## Homo sapiens FBXL2 – F-box/LRR-repeat protein 2

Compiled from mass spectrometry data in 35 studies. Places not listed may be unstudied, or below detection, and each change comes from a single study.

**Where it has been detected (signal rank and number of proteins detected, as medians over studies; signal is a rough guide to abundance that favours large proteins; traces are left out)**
- MRC-5 cells — rank 3000 of 5900 (1 study)
- MRC-5 cells (Homo sapiens with Simian adenovirus Y25 with Severe acute respiratory syndrome coronavirus 2) — rank 3100 of 5900 (1 study)
- HT-1080 cells — rank 3900 of 8200 (1 study)
- proximal tubular epithelial cells — rank 3400 of 6400 (1 study)
- liver sinusoidal endothelial cells — rank 4000 of 6800 (1 study)
- iPSC-derived neurons — rank 4000 of 6600 (1 study)
- RCC4 cells — rank 4100 of 6300 (1 study)
- retinal pigment epithelium — rank 4400 of 7100 (1 study)
- prefrontal cortex — rank 4800 of 8500 (1 study)
- D283 Med cells — rank 5400 of 9600 (1 study)
- iPSC-derived retinal pigment epithelium — rank 5000 of 7600 (1 study)
- A549 cells (Homo sapiens with Influenza A virus) — rank 5300 of 8600 (1 study)
- iPSC-derived dopaminergic neurons — rank 5500 of 8800 (1 study)
- iPSC-derived neural cells — rank 5400 of 8300 (1 study)

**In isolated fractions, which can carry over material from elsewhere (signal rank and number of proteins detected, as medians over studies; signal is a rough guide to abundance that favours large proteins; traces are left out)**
- A549 cells, late endosomes (Homo sapiens with Influenza A virus) — rank 1700 of 7200 (1 study)

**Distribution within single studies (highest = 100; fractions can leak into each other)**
- pleura cancer cell lines 100, thyroid cancer cells 62, kidney cancer cell lines 37, endometrium cancer cell lines 34, down to bone cancer cell lines 31
- T47D cells 100, MDA-MB-157 cells 85, CAL-51 cells 57, HCC1143 cells 49, down to MCF7 cells 21
- HCC2157 cells 100, MDA-MB-231 cells 85, HCC1599 cells 56, BT-549 cells 52, down to HCC1937 cells 36

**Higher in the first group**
- cultured human cells (FamB set) | Torin plus ATR inhibitor vs Torin alone | 1.5× (n=4)
- cultured human cells | FBL knockdown vs scrambled control, 96 h | 1.4× (n=3)
- human neocortex-derived neuroepithelial stem cell cultures | 120 days of differentiation vs undifferentiated stem cells | 1.8× (n=2)
- NP-40-insoluble fraction of human IMR90 lung fibroblasts | replicative senescent vs proliferative, both ATP-supplemented | 1.6× (n=4)
- proliferative early-passage human IMR90 lung fibroblasts | Inflachromene (5 days) vs untreated | quantified only in Inflachromene (n=3)
- human IMR90 lung fibroblasts | replicative senescence vs proliferative | 1.7× (n=4)
- human IMR90 lung fibroblasts | replicative senescence vs proliferative, both treated with 8 uM Bortezomib for 4 h | 1.8× (n=4)
- H9 human embryonic stem cells differentiating into induced neurons by NGN2 induction | day 1 vs day 0 of neuronal differentiation | 1.6× (n=2)
- H9 human embryonic stem cells differentiating into induced neurons by NGN2 induction | day 2 vs day 0 of neuronal differentiation | 2.2× (n=2)
- H9 human embryonic stem cells differentiating into induced neurons by NGN2 induction | day 4 vs day 0 of neuronal differentiation | 2.8× (n=2)
- H9 human embryonic stem cells differentiating into induced neurons by NGN2 induction | day 6 vs day 0 of neuronal differentiation | 3.1× (n=2); this study has 3 more such comparisons
- human iPSC-derived cells carrying doxycycline-inducible NGN2, cultured feeder-free | day 14 of neuronal induction vs undifferentiated iPSCs | quantified only in Day 14 neurons (n=3)
- human KOLF2.1J iPSCs differentiated into neurons in culture | day 7 of neuronal differentiation vs undifferentiated iPSCs | 5600× (n=5)
- human KOLF2.1J iPSCs differentiated into neurons in culture | day 10 of neuronal differentiation vs undifferentiated iPSCs | 7300× (n=5)
- human KOLF2.1J iPSCs differentiated into neurons in culture | day 14 of neuronal differentiation vs undifferentiated iPSCs | 8900× (n=5)
- human KOLF2.1J iPSCs differentiated into neurons in culture | day 21 of neuronal differentiation vs undifferentiated iPSCs | 11000× (n=5)
- human KOLF2.1J iPSCs differentiated into neurons in culture | day 28 of neuronal differentiation vs undifferentiated iPSCs | 11000× (n=5)
- human MDA-MB-231 breast cancer cells | palbociclib (7 days) vs DMSO, in serum-containing medium | 1.7× (n=2)
- human MDA-MB-231 breast cancer cells | palbociclib (7 days) vs DMSO, serum-free medium for the last 24 h | 1.6× (n=3)
- human ReNcell neural stem cells differentiated into neurons | day 8 vs day 0 of neuronal induction, 2D culture | 1.7× (n=2)
- human ReNcell neural stem cells differentiated into neurons | day 18 vs day 0 of neuronal induction, 2D culture | 1.9× (n=2)
- human ReNcell neural stem cells differentiated into neurons | day 8 vs day 0 of neuronal induction, 3D culture | 1.5× (n=2)
- human ReNcell neural stem cells differentiated into neurons | day 18 vs day 0 of neuronal induction, 3D culture | 1.7× (n=2)
- human RPE1 cells arrested in G1 with palbociclib | palbociclib alone (enlarged) vs palbociclib plus Torin1 for 6 days | 1.8× (n=3)
- human RPE1 cells arrested in G1 with palbociclib | enlarged cells vs contact-inhibited cells, both in palbociclib for 6 days | 1.6× (n=3)
- intact dorsal forebrain-enriched telencephalic organoids grown from human H9 embryonic stem cells | day 90 vs day 60 | 1.3× (n=3)
- human UM-Chor1 chordoma cells expressing Cas9 | TBXT-inhibiting DARPin D4 vs control DARPin E3_5, both with non-targeting sgRNA | quantified only in TBXT inhibition (n=3)
- human WI-38 fibroblast cells | aging vs control | 1.8×

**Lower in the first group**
- human Calu-3 lung adenocarcinoma cells | ancestral SARS-CoV-2 (7 days) vs not infected | 1.3× (n=3)
- human Calu-3 lung adenocarcinoma cells | alpha variant SARS-CoV-2 (7 days) vs not infected | 1.3× (n=3)
- proliferative early-passage human IMR90 lung fibroblasts | DMAG-17 (3 days) vs untreated | 2.2× (n=3)
- human induced pluripotent stem cells 201B7 vs human dermal fibroblasts HDF1388 in culture | iPSC 201B7 vs parental dermal fibroblasts | quantified only in Fibroblasts (n=3)
- early-stage non-small cell lung cancer tumours | squamous cell carcinoma vs adenocarcinoma | 1.4× (n=32)
- human PaTu-8902 pancreatic cancer cells | 5 uM brequinar (7 days) vs DMSO | 2.5× (n=3)
- human induced pluripotent stem cell-derived retinal pigment epithelium monolayers | 48 h after enzymatic dissociation vs undissociated monolayer | 1.4× (n=3)

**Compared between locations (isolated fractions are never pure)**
- Homo sapiens A549 cells | late vs early endosomes, infected without amphotericin B | 1.7× higher (n=3)

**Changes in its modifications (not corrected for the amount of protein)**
- T404 phosphorylation (Q9UKC9): human RPE-1 retinal pigment epithelial cells | DYRK1A(WT)-SFB overexpression vs parental | 1.3× higher (n=4)